## Plasma small molecules in fasted young adult male wild-type mice from a global GHR knockout colony

Young adult male wild-type mice from a colony carrying a whole-body knockout of the growth hormone receptor were fasted for 4 hours before blood collection. The knockout animals are GH-insensitive, dwarfed and long-lived, and these wild-type males are their comparison group. The plasma was analysed by untargeted reversed-phase LC-MS with positive electrospray.

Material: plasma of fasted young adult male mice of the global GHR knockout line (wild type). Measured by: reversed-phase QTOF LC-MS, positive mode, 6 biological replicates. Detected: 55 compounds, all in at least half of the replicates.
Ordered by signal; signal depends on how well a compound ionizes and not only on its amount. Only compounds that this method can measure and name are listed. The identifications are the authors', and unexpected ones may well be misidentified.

* Leucine
* Isoleucine
* Tyrosine
* Carnitine
* Glucose
* Butyrylcarnitine (tentative)
* LPC 16:0
* Pyridoxal
* Creatine
* CAR 3:0 (tentative)
* Valine
* 5-Aminopentanoic acid
* MG 18:1
* Hexanoylcarnitine (tentative)
* Pipecolic acid
* Tryptophan
* Cholesterol
* Pantothenic acid
* Isovalerylcarnitine (tentative)
* Proline
* Citric acid
* Uric acid
* Phenylalanine
* Azelaic acid
* Thymidine
* N-Acetylserine  seen in 5 of 6
* N-Acetyltryptophan
* Urocanic acid
* Elaidic acid
* N-Acetylphenylalanine
* LPC 20:0
* Glutathione disulfide
* Epinephrine
* Suberic acid
* 5-Hydroxytryptophan  seen in 4 of 6
* Sarcosine
* 1-Methyladenosine  seen in 5 of 6
* Guanine
* Choline
* Prostaglandin E2
* AMP
* Lysine
* Deoxyuridine  seen in 4 of 6
* LPE 18:0
* 3-Hydroxybenzaldehyde
* Progesterone
* Uridine
* 4-Pyridoxic acid
* 1-Methylnicotinamide
* CAR 12:0  seen in 5 of 6
* Deoxyguanosine
* DG 16:0_16:0
* Norepinephrine  seen in 5 of 6
* 11-Deoxycorticosterone  seen in 3 of 6
* Ornithine  seen in 4 of 6

Branched-chain amino acids top the list, followed by tyrosine, free carnitine and glucose. Relative peak areas partly reflect how easily each molecule picks up a charge, so they are not molar amounts. Steroids such as progesterone and 11-deoxycorticosterone are detected at low signal.